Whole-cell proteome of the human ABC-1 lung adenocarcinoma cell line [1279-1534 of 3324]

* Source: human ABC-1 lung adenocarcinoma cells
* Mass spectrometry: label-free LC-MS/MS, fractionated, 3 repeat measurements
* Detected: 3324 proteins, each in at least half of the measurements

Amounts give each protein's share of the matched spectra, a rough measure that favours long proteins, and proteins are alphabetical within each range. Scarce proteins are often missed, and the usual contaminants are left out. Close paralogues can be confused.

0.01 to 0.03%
gene,protein_id,description
AAK1,Q2M2I8,AP2-associated protein kinase 1
AASDHPPT,Q9NRN7,L-aminoadipate-semialdehyde dehydrogenase-phosphopantetheinyl transferase
ABCF2,Q9UG63,ATP-binding cassette sub-family F member 2
ACAT2,Q9BWD1,"Acetyl-CoA acetyltransferase, cytosolic"
ACOT9,Q9Y305,"Acyl-coenzyme A thioesterase 9, mitochondrial"
ACP1,P24666,Low molecular weight phosphotyrosine protein phosphatase
ADAM10,O14672,Disintegrin and metalloproteinase domain-containing protein 10
ADSS2,P30520,Adenylosuccinate synthetase isozyme 2
AHCYL1,O43865,S-adenosylhomocysteine hydrolase-like protein 1
AIMP2,Q13155,Aminoacyl tRNA synthase complex-interacting multifunctional protein 2
ALDH16A1,Q8IZ83,Aldehyde dehydrogenase family 16 member A1
AP2A1,O95782,AP-2 complex subunit alpha-1
ARF5,P84085,ADP-ribosylation factor 5
ARHGEF1,Q92888,Rho guanine nucleotide exchange factor 1
ARL3,P36405,ADP-ribosylation factor-like protein 3
ARRB1,P49407,Beta-arrestin-1
ATP6V1D,Q9Y5K8,V-type proton ATPase subunit D
BID,P55957,BH3-interacting domain death agonist
BLOC1S5,Q8TDH9,Biogenesis of lysosome-related organelles complex 1 subunit 5
BLVRA,P53004,Biliverdin reductase A
BPNT1,O95861,"3'(2'),5'-bisphosphate nucleotidase 1"
BRI3BP,Q8WY22,BRI3-binding protein
C11orf54,Q9H0W9,Ester hydrolase C11orf54
C11orf68,Q9H3H3,UPF0696 protein C11orf68
CASP8,Q14790,Caspase-8
CAVIN2,O95810,Caveolae-associated protein 2
CC2D1A,Q6P1N0,Coiled-coil and C2 domain-containing protein 1A
CD2BP2,O95400,CD2 antigen cytoplasmic tail-binding protein 2
CDIPT,O14735,CDP-diacylglycerol--inositol 3-phosphatidyltransferase
CDK5RAP3,Q96JB5,CDK5 regulatory subunit-associated protein 3
CFL2,Q9Y281,Cofilin-2
CHCHD3,Q9NX63,MICOS complex subunit MIC19
CHORDC1,Q9UHD1,Cysteine and histidine-rich domain-containing protein 1
CLIC4,Q9Y696,Chloride intracellular channel protein 4
CLPB,Q9H078,Mitochondrial disaggregase
CLPX,O76031,"ATP-dependent clpX-like chaperone, mitochondrial"
CLTA,P09496,Clathrin light chain A
CLTB,P09497,Clathrin light chain B
CNOT9,Q92600,CCR4-NOT transcription complex subunit 9
COBLL1,Q53SF7,Cordon-bleu protein-like 1
COG7,P83436,Conserved oligomeric Golgi complex subunit 7
COLGALT1,Q8NBJ5,Procollagen galactosyltransferase 1
COMT,P21964,Catechol O-methyltransferase
COPS3,Q9UNS2,COP9 signalosome complex subunit 3
COPS7B,Q9H9Q2,COP9 signalosome complex subunit 7b
COPS8,Q99627,COP9 signalosome complex subunit 8
COX5B,P10606,"Cytochrome c oxidase subunit 5B, mitochondrial"
CPT2,P23786,"Carnitine O-palmitoyltransferase 2, mitochondrial"
CTNNBL1,Q8WYA6,Beta-catenin-like protein 1
CTSC,P53634,Dipeptidyl peptidase 1
CTSH,P09668,Pro-cathepsin H
CZIB,Q9NWV4,CXXC motif containing zinc binding protein
DCTN2,Q13561,Dynactin subunit 2
DDAH2,O95865,Putative hydrolase DDAH2
DDX19A,Q9NUU7,ATP-dependent RNA helicase DDX19A
DECR2,Q9NUI1,"Peroxisomal 2,4-dienoyl-CoA reductase [(3E)-enoyl-CoA-producing]"
DHRS3,O75911,Short-chain dehydrogenase/reductase 3
DHRS7B,Q6IAN0,Dehydrogenase/reductase SDR family member 7B
DNAAF5,Q86Y56,Dynein axonemal assembly factor 5
DNAJA3,Q96EY1,"DnaJ homolog subfamily A member 3, mitochondrial"
DNAJB11,Q9UBS4,DnaJ homolog subfamily B member 11
DNAJC5,Q9H3Z4,DnaJ homolog subfamily C member 5
DNAJC7,Q99615,DnaJ homolog subfamily C member 7
DNPH1,O43598,5-hydroxymethyl-dUMP N-hydrolase
DPP7,Q9UHL4,Dipeptidyl peptidase 2
DRG1,Q9Y295,Developmentally-regulated GTP-binding protein 1
DST,Q03001,Dystonin
EI24,O14681,Etoposide-induced protein 2.4 homolog
EIF1AY,O14602,"Eukaryotic translation initiation factor 1A, Y-chromosomal"
EIF1B,O60739,Eukaryotic translation initiation factor 1b
EIF4E,P06730,Eukaryotic translation initiation factor 4E
ELOC,Q15369,Elongin-C
ENOPH1,Q9UHY7,Enolase-phosphatase E1
EPCAM,P16422,Epithelial cell adhesion molecule
EPS8,Q12929,Epidermal growth factor receptor kinase substrate 8
ESD,P10768,S-formylglutathione hydrolase
FAF1,Q9UNN5,FAS-associated factor 1
FAHD2A,Q96GK7,"Oxaloacetate tautomerase FAHD2A, mitochondrial"
FUCA1,P04066,Tissue alpha-L-fucosidase
GAK,O14976,Cyclin-G-associated kinase
GAPVD1,Q14C86,GTPase-activating protein and VPS9 domain-containing protein 1
GART,P22102,Trifunctional purine biosynthetic protein adenosine-3
GATAD2A,Q86YP4,Transcriptional repressor p66-alpha
GET4,Q7L5D6,Golgi to ER traffic protein 4 homolog
GFUS,Q13630,GDP-L-fucose synthase
GGH,Q92820,Gamma-glutamyl hydrolase
GLG1,Q92896,Golgi apparatus protein 1
GNAI2,P04899,Guanine nucleotide-binding protein G(i) subunit alpha-2
GPHN,Q9NQX3,Gephyrin
H1-10,Q92522,Histone H1.10
HAX1,O00165,HCLS1-associated protein X-1
HDAC1,Q13547,Histone deacetylase 1
HMGCL,P35914,"Hydroxymethylglutaryl-CoA lyase, mitochondrial"
HTATIP2,Q9BUP3,Protein HTATIP2
IL18,Q14116,Interleukin-18
IMUP,Q9GZP8,Immortalization up-regulated protein
IQGAP3,Q86VI3,Ras GTPase-activating-like protein IQGAP3
ITGA3,P26006,Integrin alpha-3
IVD,P26440,"Isovaleryl-CoA dehydrogenase, mitochondrial"
LAMP2,P13473,Lysosome-associated membrane glycoprotein 2
LNPK,Q9C0E8,Endoplasmic reticulum junction formation protein lunapark
LRBA,P50851,Lipopolysaccharide-responsive and beige-like anchor protein
LUZP1,Q86V48,Leucine zipper protein 1
LYN,P07948,Tyrosine-protein kinase Lyn
M6PR,P20645,Cation-dependent mannose-6-phosphate receptor
MAT2A,P31153,S-adenosylmethionine synthase isoform type-2
MAX,P61244,Protein max
MBD3,O95983,Methyl-CpG-binding domain protein 3
MCCC2,Q9HCC0,"Methylcrotonoyl-CoA carboxylase beta chain, mitochondrial"
MCTS1,Q9ULC4,Malignant T-cell-amplified sequence 1
ME2,P23368,"NAD-dependent malic enzyme, mitochondrial"
MGST1,P10620,Microsomal glutathione S-transferase 1
MMAB,Q96EY8,Corrinoid adenosyltransferase MMAB
MOB1A,Q9H8S9,MOB kinase activator 1A
MRPL13,Q9BYD1,Large ribosomal subunit protein uL13m
MRPL44,Q9H9J2,Large ribosomal subunit protein mL44
MRPL46,Q9H2W6,Large ribosomal subunit protein mL46
MRPL48,Q96GC5,Large ribosomal subunit protein mL48
MRPS18B,Q9Y676,Small ribosomal subunit protein mS40
MTHFD1L,Q6UB35,"Monofunctional C1-tetrahydrofolate synthase, mitochondrial"
MTX1,Q13505,Metaxin-1
NANS,Q9NR45,N-acetylneuraminate-9-phosphate synthase
NARS1,O43776,"Asparagine--tRNA ligase, cytoplasmic"
NAXE,Q8NCW5,NAD(P)H-hydrate epimerase
NCBP1,Q09161,Nuclear cap-binding protein subunit 1
NCOR2,Q9Y618,Nuclear receptor corepressor 2
NDE1,Q9NXR1,Nuclear distribution protein nudE homolog 1
NDUFA5,Q16718,NADH dehydrogenase [ubiquinone] 1 alpha subcomplex subunit 5
NDUFB9,Q9Y6M9,NADH dehydrogenase [ubiquinone] 1 beta subcomplex subunit 9
NEBL,O76041,Nebulette
NEK7,Q8TDX7,Serine/threonine-protein kinase Nek7
NELFA,Q9H3P2,Negative elongation factor A
NEMF,O60524,Ribosome quality control complex subunit NEMF
NIT1,Q86X76,Deaminated glutathione amidase
NIT2,Q9NQR4,Omega-amidase NIT2
NNT,Q13423,"NAD(P) transhydrogenase, mitochondrial"
NOMO2,Q5JPE7,BOS complex subunit NOMO2
NOP2,P46087,28S rRNA (cytosine(4447)-C(5))-methyltransferase
NRAS,P01111,GTPase NRas
NRBP1,Q9UHY1,Nuclear receptor-binding protein
NRDC,O43847,Nardilysin
NT5C2,P49902,Cytosolic purine 5'-nucleotidase
NUBP2,Q9Y5Y2,Cytosolic Fe-S cluster assembly factor NUBP2
NUMB,P49757,Protein numb homolog
OCLN,Q16625,Occludin
PABPC4,Q13310,Polyadenylate-binding protein 4
PACSIN3,Q9UKS6,Protein kinase C and casein kinase substrate in neurons protein 3
PAFAH1B1,P43034,Platelet-activating factor acetylhydrolase IB subunit beta
PAGE5,Q96GU1,P antigen family member 5
PAWR,Q96IZ0,PRKC apoptosis WT1 regulator protein
PAXX,Q9BUH6,Protein PAXX
PCK2,Q16822,"Phosphoenolpyruvate carboxykinase [GTP], mitochondrial"
PCM1,Q15154,Pericentriolar material 1 protein
PDCD10,Q9BUL8,Programmed cell death protein 10
PDS5A,Q29RF7,Sister chromatid cohesion protein PDS5 homolog A
PEX11B,O96011,Peroxisomal membrane protein 11B
PEX19,P40855,Peroxisomal biogenesis factor 19
PFDN6,O15212,Prefoldin subunit 6
PGAM5,Q96HS1,"Serine/threonine-protein phosphatase PGAM5, mitochondrial"
PHPT1,Q9NRX4,14 kDa phosphohistidine phosphatase
PIR,O00625,Pirin
PITRM1,Q5JRX3,"Presequence protease, mitochondrial"
PKP2,Q99959,Plakophilin-2
POGLUT3,Q7Z4H8,Protein O-glucosyltransferase 3
POLR1G,O15446,DNA-directed RNA polymerase I subunit RPA34
POLR2A,P24928,DNA-directed RNA polymerase II subunit RPB1
PON3,Q15166,Serum paraoxonase/lactonase 3
PPIE,Q9UNP9,Peptidyl-prolyl cis-trans isomerase E
PPP1R11,O60927,E3 ubiquitin-protein ligase PPP1R11
PPP1R14B,Q96C90,Protein phosphatase 1 regulatory subunit 14B
PPP1R14C,Q8TAE6,Protein phosphatase 1 regulatory subunit 14C
PPP1R18,Q6NYC8,Phostensin
PRKAA1,Q13131,5'-AMP-activated protein kinase catalytic subunit alpha-1
PRPS2,P11908,Ribose-phosphate pyrophosphokinase 2
PSAT1,Q9Y617,Phosphoserine aminotransferase
PSMB6,P28072,Proteasome subunit beta type-6
PSMC4,P43686,26S proteasome regulatory subunit 6B
PSMD14,O00487,26S proteasome non-ATPase regulatory subunit 14
PSMD5,Q16401,26S proteasome non-ATPase regulatory subunit 5
PSMF1,Q92530,Proteasome inhibitor PI31 subunit
PTGR1,Q14914,Prostaglandin reductase 1
PTMS,P20962,Parathymosin
PTPN11,Q06124,Tyrosine-protein phosphatase non-receptor type 11
PYCARD,Q9ULZ3,Apoptosis-associated speck-like protein containing a CARD
PYCR3,Q53H96,Pyrroline-5-carboxylate reductase 3
PYM1,Q9BRP8,Partner of Y14 and mago
Q6ZSR9,Q6ZSR9,Uncharacterized protein FLJ45252
RAB18,Q9NP72,Ras-related protein Rab-18
RAB27B,O00194,Ras-related protein Rab-27B
RAB8A,P61006,Ras-related protein Rab-8A
RAP2B,P61225,Ras-related protein Rap-2b
REXO2,Q9Y3B8,"Oligoribonuclease, mitochondrial"
RIC8A,Q9NPQ8,Chaperone Ric-8A
RMDN3,Q96TC7,Regulator of microtubule dynamics protein 3
ROCK1,Q13464,Rho-associated protein kinase 1
RPL18A,Q02543,Large ribosomal subunit protein eL20
RPL21,P46778,Large ribosomal subunit protein eL21
RPL29,P47914,Large ribosomal subunit protein eL29
RPL37A,P61513,Large ribosomal subunit protein eL43
RPL4,P36578,Large ribosomal subunit protein uL4
RPS16,P62249,Small ribosomal subunit protein uS9
RPS28,P62857,Small ribosomal subunit protein eS28
RRAS,P10301,Ras-related protein R-Ras
RTF1,Q92541,RNA polymerase-associated protein RTF1 homolog
RUFY1,Q96T51,RUN and FYVE domain-containing protein 1
SAE1,Q9UBE0,SUMO-activating enzyme subunit 1
SCARB2,Q14108,Lysosome membrane protein 2
SCFD1,Q8WVM8,Sec1 family domain-containing protein 1
SERPINB6,P35237,Serpin B6
SH3BGRL3,Q9H299,SH3 domain-binding glutamic acid-rich-like protein 3
SLC25A24,Q6NUK1,Mitochondrial adenyl nucleotide antiporter SLC25A24
SMCHD1,A6NHR9,Structural maintenance of chromosomes flexible hinge domain-containing protein 1
SNRPD1,P62314,Small nuclear ribonucleoprotein Sm D1
SNRPD2,P62316,Small nuclear ribonucleoprotein Sm D2
SNU13,P55769,NHP2-like protein 1
SPINT2,O43291,Kunitz-type protease inhibitor 2
SRSF10,O75494,Serine/arginine-rich splicing factor 10
SSR3,Q9UNL2,Translocon-associated protein subunit gamma
STK26,Q9P289,Serine/threonine-protein kinase 26
STK39,Q9UEW8,STE20/SPS1-related proline-alanine-rich protein kinase
STT3B,Q8TCJ2,Dolichyl-diphosphooligosaccharide--protein glycosyltransferase subunit STT3B
STX5,Q13190,Syntaxin-5
STX7,O15400,Syntaxin-7
SUPT16H,Q9Y5B9,FACT complex subunit SPT16
SURF4,O15260,Surfeit locus protein 4
TAGLN,Q01995,Transgelin
TFAM,Q00059,"Transcription factor A, mitochondrial"
THEM6,Q8WUY1,Protein THEM6
TIMM13,Q9Y5L4,Mitochondrial import inner membrane translocase subunit Tim13
TMCO1,Q9UM00,Calcium load-activated calcium channel
TMEM126A,Q9H061,Transmembrane protein 126A
TMEM214,Q6NUQ4,Transmembrane protein 214
TMEM43,Q9BTV4,Transmembrane protein 43
TOP2B,Q02880,DNA topoisomerase 2-beta
TP53I3,Q53FA7,Quinone oxidoreductase PIG3
TPP2,P29144,Tripeptidyl-peptidase 2
TRAM1,Q15629,Translocating chain-associated membrane protein 1
TRIP12,Q14669,E3 ubiquitin-protein ligase TRIP12
TRIP6,Q15654,Thyroid receptor-interacting protein 6
TST,Q16762,Thiosulfate sulfurtransferase
TTC1,Q99614,Tetratricopeptide repeat protein 1
TTLL12,Q14166,Tubulin--tyrosine ligase-like protein 12
TXNDC12,O95881,Thioredoxin domain-containing protein 12
TXNDC5,Q8NBS9,Thioredoxin domain-containing protein 5
TXNL1,O43396,Thioredoxin-like protein 1
UBA6,A0AVT1,Ubiquitin-like modifier-activating enzyme 6
UBE2L3,P68036,Ubiquitin-conjugating enzyme E2 L3
UBE2O,Q9C0C9,(E3-independent) E2 ubiquitin-conjugating enzyme
UBXN4,Q92575,UBX domain-containing protein 4
UCHL3,P15374,Ubiquitin carboxyl-terminal hydrolase isozyme L3
UNC45A,Q9H3U1,Protein unc-45 homolog A
VAMP7,P51809,Vesicle-associated membrane protein 7
VDAC3,Q9Y277,Non-selective voltage-gated ion channel VDAC3
VPS29,Q9UBQ0,Vacuolar protein sorting-associated protein 29
WASF2,Q9Y6W5,Actin-binding protein WASF2
ZFR,Q96KR1,Zinc finger RNA-binding protein